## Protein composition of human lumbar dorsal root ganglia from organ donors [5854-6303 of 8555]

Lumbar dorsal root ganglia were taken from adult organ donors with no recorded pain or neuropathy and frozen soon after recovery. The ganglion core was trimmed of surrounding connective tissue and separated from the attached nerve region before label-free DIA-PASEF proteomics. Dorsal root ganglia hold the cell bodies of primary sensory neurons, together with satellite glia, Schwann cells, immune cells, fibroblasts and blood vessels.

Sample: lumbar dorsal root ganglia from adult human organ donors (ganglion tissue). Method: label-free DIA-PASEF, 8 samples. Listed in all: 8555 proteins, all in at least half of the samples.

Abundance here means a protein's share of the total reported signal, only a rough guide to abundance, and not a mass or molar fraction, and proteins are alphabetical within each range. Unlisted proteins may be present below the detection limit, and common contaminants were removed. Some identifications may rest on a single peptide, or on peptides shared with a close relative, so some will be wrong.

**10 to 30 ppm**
symbol,description
ABCA1,Phospholipid-transporting ATPase ABCA1
ABCA5,Cholesterol transporter ABCA5
ABCG2,Broad substrate specificity ATP-binding cassette transporter ABCG2
ABHD2,Monoacylglycerol lipase ABHD2
ABHD4,(Lyso)-N-acylphosphatidylethanolamine lipase
ACTL6B,Actin-like protein 6B
ADPGK,ADP-dependent glucokinase
AFAP1L1,Actin filament-associated protein 1-like 1
AFF2,AF4/FMR2 family member 2
AGTPBP1,Cytosolic carboxypeptidase 1
AKAP1,"A-kinase anchor protein 1, mitochondrial"
ALG6,"Dolichyl pyrophosphate Man9GlcNAc2 alpha-1,3-glucosyltransferase"
ANAPC4,Anaphase-promoting complex subunit 4
ANKLE2,Ankyrin repeat and LEM domain-containing protein 2
ANKRD13A,Ankyrin repeat domain-containing protein 13A
ANKRD13D,Ankyrin repeat domain-containing protein 13D
ANKRD46,Ankyrin repeat domain-containing protein 46
APH1B,Gamma-secretase subunit APH-1B
ARG2,"Arginase-2, mitochondrial"
ARHGAP27,Rho GTPase-activating protein 27
ARID4B,AT-rich interactive domain-containing protein 4B
ATF7IP,Activating transcription factor 7-interacting protein 1
ATP7A,Copper-transporting ATPase 1
ATXN1L,Ataxin-1-like
B4GALT2,"Beta-1,4-galactosyltransferase 2"
BBOX1,Gamma-butyrobetaine dioxygenase
BBS7,BBSome complex member BBS7
BET1,BET1 homolog
BIRC2,Baculoviral IAP repeat-containing protein 2
BOD1L1,Biorientation of chromosomes in cell division protein 1-like 1
BPTF,Nucleosome-remodeling factor subunit BPTF
BRD2,Bromodomain-containing protein 2
BYSL,Bystin
C18orf25,
C1QTNF3,Complement C1q tumor necrosis factor-related protein 3
C6orf89,Bombesin receptor-activated protein C6orf89
C7orf25,UPF0415 protein C7orf25
C8orf33,UPF0488 protein C8orf33
CACNB1,Voltage-dependent L-type calcium channel subunit beta-1
CAMSAP1,Calmodulin-regulated spectrin-associated protein 1
CARMIL1,F-actin-uncapping protein LRRC16A
CASTOR2,Cytosolic arginine sensor for mTORC1 subunit 2
CCM2,Cerebral cavernous malformations 2 protein
CCNT1,Cyclin-T1
CD38,ADP-ribosyl cyclase/cyclic ADP-ribose hydrolase 1
CDC40,Pre-mRNA-processing factor 17
CDH6,Cadherin-6
CDK14,Cyclin-dependent kinase 14
CFAP36,Cilia- and flagella-associated protein 36
CHD1L,Chromodomain-helicase-DNA-binding protein 1-like
CHMP4BP1,Putative charged multivesicular body protein 4B-like protein CHMP4BP1
CNOT2,CCR4-NOT transcription complex subunit 2
CNOT7,CCR4-NOT transcription complex subunit 7
COMMD8,COMM domain-containing protein 8
CRYBB1,Beta-crystallin B1
CRYM,Ketimine reductase mu-crystallin
CSPG5,Chondroitin sulfate proteoglycan 5
CTDSPL2,CTD small phosphatase-like protein 2
CWC27,Spliceosome-associated protein CWC27 homolog
CWF19L1,CWF19-like protein 1
CYB561D2,Transmembrane reductase CYB561D2
DAP,Death-associated protein 1
DAPK3,Death-associated protein kinase 3
DCX,Neuronal migration protein doublecortin
DDR1,Epithelial discoidin domain-containing receptor 1
DDX52,Probable ATP-dependent RNA helicase DDX52
DDX56,Probable ATP-dependent RNA helicase DDX56
DGKZ,Diacylglycerol kinase zeta
DHPS,Deoxyhypusine synthase
DLG5,Disks large homolog 5
DMAP1,DNA methyltransferase 1-associated protein 1
DMWD,Dystrophia myotonica WD repeat-containing protein
DNAJC2,DnaJ homolog subfamily C member 2
DNASE1,Deoxyribonuclease-1
DPCD,Protein DPCD
DPH2,2-(3-amino-3-carboxypropyl)histidine synthase subunit 2
DUSP12,Dual specificity protein phosphatase 12
DYNLT1,Dynein light chain Tctex-type 1
EEF1AKMT2,EEF1A lysine methyltransferase 2
EEPD1,Endonuclease/exonuclease/phosphatase family domain-containing protein 1
EGFL7,Epidermal growth factor-like protein 7
ELOVL7,Very long chain fatty acid elongase 7
EMC9,ER membrane protein complex subunit 9
ENDOG,"Endonuclease G, mitochondrial"
EPB41L4A,Band 4.1-like protein 4A
ERCC2,General transcription and DNA repair factor IIH helicase subunit XPD
ERCC4,DNA repair endonuclease XPF
EXOSC7,Exosome complex component RRP42
EXT2,Exostosin-2
EXTL2,Exostosin-like 2
F13B,Coagulation factor XIII B chain
FAS,Tumor necrosis factor receptor superfamily member 6
FASTKD2,"FAST kinase domain-containing protein 2, mitochondrial"
FBXL16,F-box/LRR-repeat protein 16
FCGR1B,
FCHSD2,F-BAR and double SH3 domains protein 2
FDX2,"Ferredoxin-2, mitochondrial"
FER,Tyrosine-protein kinase Fer
FGD2,"FYVE, RhoGEF and PH domain-containing protein 2"
FMC1,Protein FMC1 homolog
FMO3,Flavin-containing monooxygenase 3
FNDC1,Fibronectin type III domain-containing protein 1
FOXO6,Forkhead box protein O6
FZD7,Frizzled-7
GALNT11,Polypeptide N-acetylgalactosaminyltransferase 11
GAR1,H/ACA ribonucleoprotein complex subunit 1
GAS2L3,GAS2-like protein 3
GAS6,Growth arrest-specific protein 6
GCAT,"2-amino-3-ketobutyrate coenzyme A ligase, mitochondrial"
GCC2,GRIP and coiled-coil domain-containing protein 2
GFOD2,Glucose-fructose oxidoreductase domain-containing protein 2
GJB1,Gap junction beta-1 protein
GMIP,GEM-interacting protein
GNE,Bifunctional UDP-N-acetylglucosamine 2-epimerase/N-acetylmannosamine kinase
GNL2,Nucleolar GTP-binding protein 2
GPRASP2,G-protein coupled receptor-associated sorting protein 2
GPSM1,G-protein-signaling modulator 1
GRIK2,"Glutamate receptor ionotropic, kainate 2"
GRK6,G protein-coupled receptor kinase 6
GTF3C1,General transcription factor 3C polypeptide 1
GTF3C2,General transcription factor 3C polypeptide 2
GTF3C4,General transcription factor 3C polypeptide 4
GUCY1B1,Guanylate cyclase soluble subunit beta-1
GUF1,"Translation factor GUF1, mitochondrial"
HAUS5,HAUS augmin-like complex subunit 5
HDAC11,Histone deacetylase 11
HEPH,Hephaestin
HERC1,Probable E3 ubiquitin-protein ligase HERC1
HERC2,E3 ubiquitin-protein ligase HERC2
HGFAC,Hepatocyte growth factor activator serine protease
HPS5,BLOC-2 complex member HPS5
HSF1,Heat shock factor protein 1
IER3IP1,Immediate early response 3-interacting protein 1
IFI44L,Interferon-induced protein 44-like
IFT140,Intraflagellar transport protein 140 homolog
IGKV1D-16,Immunoglobulin kappa variable 1D-16
IL17B,Interleukin-17B
IL31RA,Interleukin-31 receptor subunit alpha
IMP3,U3 small nucleolar ribonucleoprotein protein IMP3
IMPA2,Inositol monophosphatase 2
IPO13,Importin-13
IRAG2,"Inositol 1,4,5-triphosphate receptor associated 2"
IRF2BP1,Interferon regulatory factor 2-binding protein 1
ITM2C,Integral membrane protein 2C
KATNB1,Katanin p80 WD40 repeat-containing subunit B1
KBTBD2,Kelch repeat and BTB domain-containing protein 2
KCTD7,BTB/POZ domain-containing protein KCTD7
KIAA0319L,Dyslexia-associated protein KIAA0319-like protein
KIF16B,Kinesin-like protein KIF16B
KMT2B,Histone-lysine N-methyltransferase 2B
KYNU,Kynureninase
LILRB1,Leukocyte immunoglobulin-like receptor subfamily B member 1
LRCH3,DISP complex protein LRCH3
LYRM1,LYR motif-containing protein 1
LYRM4,LYR motif-containing protein 4
LYSMD2,LysM and putative peptidoglycan-binding domain-containing protein 2
LYVE1,Lymphatic vessel endothelial hyaluronic acid receptor 1
MAD2L1,Mitotic spindle assembly checkpoint protein MAD2A
MAFF,Transcription factor MafF
MAFK,Transcription factor MafK
MAGI3,"Membrane-associated guanylate kinase, WW and PDZ domain-containing protein 3"
MAP3K2,Mitogen-activated protein kinase kinase kinase 2
MAPKAP1,Target of rapamycin complex 2 subunit MAPKAP1
MAST3,Microtubule-associated serine/threonine-protein kinase 3
MAU2,MAU2 chromatid cohesion factor homolog
MCM2,DNA replication licensing factor MCM2
MCM5,DNA replication licensing factor MCM5
MCM7,DNA replication licensing factor MCM7
MCUR1,Mitochondrial calcium uniporter regulator 1
MED16,Mediator of RNA polymerase II transcription subunit 16
MED17,Mediator of RNA polymerase II transcription subunit 17
MED18,Mediator of RNA polymerase II transcription subunit 18
METTL16,RNA N(6)-adenosine-methyltransferase METTL16
MOB3C,MOB kinase activator 3C
MRGPRE,Mas-related G-protein coupled receptor member E
MROH1,Maestro heat-like repeat-containing protein family member 1
MRPL43,Large ribosomal subunit protein mL43
MT-CO1,Cytochrome c oxidase subunit 1
MTERF1,"Transcription termination factor 1, mitochondrial"
MYCT1,Myc target protein 1
MYD88,Myeloid differentiation primary response protein MyD88
MYH7,Myosin-7
MYOZ3,Myozenin-3
NAB2,NGFI-A-binding protein 2
NAV1,Neuron navigator 1
NCBP3,Nuclear cap-binding protein subunit 3
NDFIP1,NEDD4 family-interacting protein 1
NDUFA3,NADH dehydrogenase [ubiquinone] 1 alpha subcomplex subunit 3
NELFCD,Negative elongation factor C/D
NFATC2,"Nuclear factor of activated T-cells, cytoplasmic 2"
NHLRC3,NHL repeat-containing protein 3
NHS,Actin remodeling regulator NHS
NLE1,Notchless protein homolog 1
NMNAT3,Nicotinamide/nicotinic acid mononucleotide adenylyltransferase 3
NMT2,Glycylpeptide N-tetradecanoyltransferase 2
NOC2L,Nucleolar complex protein 2 homolog
NOL7,U3 small nucleolar RNA-associated protein NOL7
NOP16,Nucleolar protein 16
NOTCH1,Neurogenic locus notch homolog protein 1
NOVA2,RNA-binding protein Nova-2
NPTX2,Neuronal pentraxin-2
NR2C2AP,Nuclear receptor 2C2-associated protein
NSMCE4A,Non-structural maintenance of chromosomes element 4 homolog A
NTRK3,NT-3 growth factor receptor
NUCKS1,Nuclear ubiquitous casein and cyclin-dependent kinase substrate 1
OARD1,ADP-ribose glycohydrolase OARD1
ODF2,Outer dense fiber protein 2
OPCML,Opioid-binding protein/cell adhesion molecule
ORC5,Origin recognition complex subunit 5
OSBPL2,Oxysterol-binding protein-related protein 2
OSBPL6,Oxysterol-binding protein-related protein 6
OSGEPL1,"tRNA N6-adenosine threonylcarbamoyltransferase, mitochondrial"
OXSM,"3-oxoacyl-[acyl-carrier-protein] synthase, mitochondrial"
PARS2,"Probable proline--tRNA ligase, mitochondrial"
PBLD,Phenazine biosynthesis-like domain-containing protein
PCDHGC3,Protocadherin gamma-C3
PCID2,PCI domain-containing protein 2
PCSK2,Neuroendocrine convertase 2
PDPN,Podoplanin
PEX16,Peroxisomal membrane protein PEX16
PHACTR2,Phosphatase and actin regulator 2
PHC3,Polyhomeotic-like protein 3
PHF1,PHD finger protein 1
PHLDB2,Pleckstrin homology-like domain family B member 2
PHYH,"Phytanoyl-CoA dioxygenase, peroxisomal"
PICK1,PRKCA-binding protein
PIGG,"GPI ethanolamine phosphate transferase 2, catalytic subunit"
PIH1D1,PIH1 domain-containing protein 1
PJA2,E3 ubiquitin-protein ligase Praja-2
PLK1,Serine/threonine-protein kinase PLK1
PLLP,Plasmolipin
PLPP6,Polyisoprenoid diphosphate/phosphate phosphohydrolase PLPP6
PLS1,Plastin-1
POLR1A,DNA-directed RNA polymerase I subunit RPA1
POLR2D,DNA-directed RNA polymerase II subunit RPB4
POLR2G,DNA-directed RNA polymerase II subunit RPB7
POLR3C,DNA-directed RNA polymerase III subunit RPC3
PPFIBP2,Liprin-beta-2
PPM1L,Protein phosphatase 1L
PPP4R1,Serine/threonine-protein phosphatase 4 regulatory subunit 1
PRKD2,Serine/threonine-protein kinase D2
PRRX2,Paired mesoderm homeobox protein 2
PRTN3,Myeloblastin
PTPDC1,Protein tyrosine phosphatase domain-containing protein 1
PTRHD1,Putative peptidyl-tRNA hydrolase PTRHD1
PUM3,Pumilio homolog 3
PXK,PX domain-containing protein kinase-like protein
PYROXD1,Pyridine nucleotide-disulfide oxidoreductase domain-containing protein 1
RAB20,Ras-related protein Rab-20
RAB39A,Ras-related protein Rab-39A
RAF1,RAF proto-oncogene serine/threonine-protein kinase
RASA4,Ras GTPase-activating protein 4
RASIP1,Ras-interacting protein 1
RASSF2,Ras association domain-containing protein 2
RBKS,Ribokinase
RBM33,RNA-binding protein 33
RBPJ,Recombining binding protein suppressor of hairless
RCAN2,Calcipressin-2
RCL1,RNA 3'-terminal phosphate cyclase-like protein
RCSD1,CapZ-interacting protein
RDH12,Retinol dehydrogenase 12
REEP6,Receptor expression-enhancing protein 6
RELN,Reelin
RETREG1,Reticulophagy regulator 1
RFX5,DNA-binding protein RFX5
RGL1,Ral guanine nucleotide dissociation stimulator-like 1
RGL2,Ral guanine nucleotide dissociation stimulator-like 2
RHOC,Rho-related GTP-binding protein RhoC
RIN3,Ras and Rab interactor 3
RMDN2,Regulator of microtubule dynamics protein 2
RNF114,E3 ubiquitin-protein ligase RNF114
RNF141,RING finger protein 141
RNF25,E3 ubiquitin-protein ligase RNF25
RPAP1,RNA polymerase II-associated protein 1
RPL7L1,Ribosomal protein uL30-like
RPRD2,Regulation of nuclear pre-mRNA domain-containing protein 2
RTN4IP1,"NAD(P)H oxidoreductase RTN4IP1, mitochondrial"
RWDD4,RWD domain-containing protein 4
SBNO1,Protein strawberry notch homolog 1
SCAF1,"Splicing factor, arginine/serine-rich 19"
SCAF11,Protein SCAF11
SCAP,Sterol regulatory element-binding protein cleavage-activating protein
SCARA3,Scavenger receptor class A member 3
SCN9A,Sodium channel protein type 9 subunit alpha
SDAD1,Protein SDA1 homolog
SELL,L-selectin
SEMA4B,Semaphorin-4B
SEZ6L,Seizure 6-like protein
SFXN5,Sideroflexin-5
SGIP1,SH3-containing GRB2-like protein 3-interacting protein 1
SH3BP2,SH3 domain-binding protein 2
SIDT2,SID1 transmembrane family member 2
SIL1,Nucleotide exchange factor SIL1
SIPA1L1,Signal-induced proliferation-associated 1-like protein 1
SLC17A5,Sialin
SLC25A40,Mitochondrial glutathione transporter SLC25A40
SLC38A7,Sodium-coupled neutral amino acid transporter 7
SLC7A5,Large neutral amino acids transporter small subunit 1
SLC9A7,Sodium/hydrogen exchanger 7
SMC2,Structural maintenance of chromosomes protein 2
SMC6,Structural maintenance of chromosomes protein 6
SNAPIN,SNARE-associated protein Snapin
SNRPC,U1 small nuclear ribonucleoprotein C
SNX10,Sorting nexin-10
SNX11,Sorting nexin-11
SNX29,Sorting nexin-29
SNX30,Sorting nexin-30
SNX33,Sorting nexin-33
SOX2,Transcription factor SOX-2
SP110,Sp110 nuclear body protein
SPAST,Spastin
SPEG,Striated muscle preferentially expressed protein kinase
SPTBN5,"Spectrin beta chain, non-erythrocytic 5"
SREK1,Splicing regulatory glutamine/lysine-rich protein 1
SRF,Serum response factor
SRXN1,Sulfiredoxin-1
STIM2,Stromal interaction molecule 2
STX3,Syntaxin-3
STXBP5,Syntaxin-binding protein 5
SUGP1,SURP and G-patch domain-containing protein 1
SULT1A3,Sulfotransferase 1A3
SYT6,Synaptotagmin-6
SYTL2,Synaptotagmin-like protein 2
TANC2,Protein TANC2
TAOK2,Serine/threonine-protein kinase TAO2
TBC1D10B,TBC1 domain family member 10B
TCEAL2,Transcription elongation factor A protein-like 2
TDRD7,Tudor domain-containing protein 7
TECPR1,Tectonin beta-propeller repeat-containing protein 1
TECPR2,Tectonin beta-propeller repeat-containing protein 2
TERF2,Telomeric repeat-binding factor 2
TFB1M,"Dimethyladenosine transferase 1, mitochondrial"
THEMIS2,Protein THEMIS2
THOC7,THO complex subunit 7
TIMP2,Metalloproteinase inhibitor 2
TLCD4,TLC domain-containing protein 4
TMBIM6,Bax inhibitor 1
TMCC3,Transmembrane and coiled-coil domain protein 3
TMEM168,Transmembrane protein 168
TMEM35B,Transmembrane protein 35B
TMEM63C,Osmosensitive cation channel TMEM63C
TMF1,TATA element modulatory factor
TNFAIP8,Tumor necrosis factor alpha-induced protein 8
TNIP2,TNFAIP3-interacting protein 2
TOR2A,
TPBG,Trophoblast glycoprotein
TRIM14,Tripartite motif-containing protein 14
TRIM27,Zinc finger protein RFP
TRIM9,E3 ubiquitin-protein ligase TRIM9
TSPYL5,Testis-specific Y-encoded-like protein 5
TTC39C,Tetratricopeptide repeat protein 39C
TTC4,Tetratricopeptide repeat protein 4
TTYH2,Protein tweety homolog 2
TXNRD3,Thioredoxin reductase 3
TYW5,tRNA wybutosine-synthesizing protein 5
UBAP1,Ubiquitin-associated protein 1
UBE2J1,Ubiquitin-conjugating enzyme E2 J1
UCK1,Uridine-cytidine kinase 1
UCKL1,Uridine-cytidine kinase-like 1
ULK3,Serine/threonine-protein kinase ULK3
UPF3B,Regulator of nonsense transcripts 3B
UQCR11,Cytochrome b-c1 complex subunit 10
USP35,Ubiquitin carboxyl-terminal hydrolase 35
USP40,Ubiquitin carboxyl-terminal hydrolase 40
UTP11,Probable U3 small nucleolar RNA-associated protein 11
UTP18,U3 small nucleolar RNA-associated protein 18 homolog
UTP20,Small subunit processome component 20 homolog
UTP4,U3 small nucleolar RNA-associated protein 4 homolog
VPS54,Vacuolar protein sorting-associated protein 54
WAPL,Wings apart-like protein homolog
WASF1,Actin-binding protein WASF1
WDFY3,WD repeat and FYVE domain-containing protein 3
WDR24,GATOR2 complex protein WDR24
WDR3,WD repeat-containing protein 3
WDR74,WD repeat-containing protein 74
WTAP,Pre-mRNA-splicing regulator WTAP
XAB2,Pre-mRNA-splicing factor SYF1
XXYLT1,Xyloside xylosyltransferase 1
YRDC,Threonylcarbamoyl-AMP synthase
YTHDC2,3'-5' RNA helicase YTHDC2
ZADH2,
ZBTB4,Zinc finger and BTB domain-containing protein 4
ZC3H11A,Zinc finger CCCH domain-containing protein 11A
ZCCHC24,Zinc finger CCHC domain-containing protein 24
ZMAT2,Zinc finger matrin-type protein 2
ZMYND11,Zinc finger MYND domain-containing protein 11
ZNF22,Zinc finger protein 22
ZNF526,Zinc finger protein 526
ZNF806,
ZYG11B,Protein zyg-11 homolog B

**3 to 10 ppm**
gene name,description
ACVR1,Activin receptor type-1
ANAPC7,Anaphase-promoting complex subunit 7
ANKRD50,Ankyrin repeat domain-containing protein 50
ANO8,Anoctamin-8
BRAF,Serine/threonine-protein kinase B-raf
BTBD2,BTB/POZ domain-containing protein 2
CCDC88A,Girdin
CTU2,Cytoplasmic tRNA 2-thiolation protein 2
CWC22,Pre-mRNA-splicing factor CWC22 homolog
DAXX,Death domain-associated protein 6
DNAJC1,DnaJ homolog subfamily C member 1
DTNBP1,Dysbindin
ELAPOR1,Endosome/lysosome-associated apoptosis and autophagy regulator 1
EPB41L5,Band 4.1-like protein 5
FADD,FAS-associated death domain protein
FAM210A,Protein FAM210A
FAM234A,Protein FAM234A
FBLL1,RNA 2'-O-methyltransferase FBLL1
FES,Tyrosine-protein kinase Fes/Fps
GLUD2,"Glutamate dehydrogenase 2, mitochondrial"
LDB3,LIM domain-binding protein 3
LIPE,Hormone-sensitive lipase
MAPK11,Mitogen-activated protein kinase 11
MDC1,Mediator of DNA damage checkpoint protein 1
MDM1,Nuclear protein MDM1
METTL3,N(6)-adenosine-methyltransferase catalytic subunit METTL3
MGRN1,E3 ubiquitin-protein ligase MGRN1
MICAL2,[F-actin]-monooxygenase MICAL2
MID1,E3 ubiquitin-protein ligase Midline-1
MLF2,Myeloid leukemia factor 2
MMGT1,ER membrane protein complex subunit 5
MYRIP,Rab effector MyRIP
NR2C2,Nuclear receptor subfamily 2 group C member 2
OXNAD1,Oxidoreductase NAD-binding domain-containing protein 1
PDE8A,"High affinity cAMP-specific and IBMX-insensitive 3',5'-cyclic phosphodiesterase 8A"
PHLDA1,Pleckstrin homology-like domain family A member 1
POLR2I,DNA-directed RNA polymerase II subunit RPB9
POLRMT,"DNA-directed RNA polymerase, mitochondrial"
PPP2R2B,Serine/threonine-protein phosphatase 2A 55 kDa regulatory subunit B beta isoform
RABAC1,Prenylated Rab acceptor protein 1
RASAL3,RAS protein activator like-3
RDH10,Retinol dehydrogenase 10
RFX1,MHC class II regulatory factor RFX1
RIT1,GTP-binding protein Rit1
RNF121,E3 ubiquitin ligase RNF121
SF3B5,Splicing factor 3B subunit 5
SFXN4,Sideroflexin-4
TLE3,Transducin-like enhancer protein 3
TMA16,Translation machinery-associated protein 16
TMEM115,Transmembrane protein 115
TMEM222,Transmembrane protein 222
TNFAIP8L2,Tumor necrosis factor alpha-induced protein 8-like protein 2
TNNC1,"Troponin C, slow skeletal and cardiac muscles"
UNC13B,Protein unc-13 homolog B
USP13,Ubiquitin carboxyl-terminal hydrolase 13
USP3,Ubiquitin carboxyl-terminal hydrolase 3
WASF3,Actin-binding protein WASF3
WDR36,WD repeat-containing protein 36
ZNF66,Zinc finger protein 66
ZNRD2,Protein ZNRD2